Title: Glycine max LOC100788844 Beta-fructofuranosidase

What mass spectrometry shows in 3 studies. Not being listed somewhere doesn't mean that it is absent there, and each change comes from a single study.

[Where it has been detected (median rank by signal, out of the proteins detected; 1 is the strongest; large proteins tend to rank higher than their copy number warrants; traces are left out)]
root; #710 of 5500 (1 study)
leaf; #2700 of 7200 (1 study)
radicle; #1800 of 3100 (1 study)

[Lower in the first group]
roots including hypocotyl of 4-day-old soybean seedlings, cultivar Enrei | flooding (2 days) vs non-flooded, in wild type | 2x (n=3)
roots including hypocotyl of 4-day-old soybean seedlings, flooding-tolerant mutant line | flooding (2 days) vs non-flooded, in mutant line | 1.8x (n=3)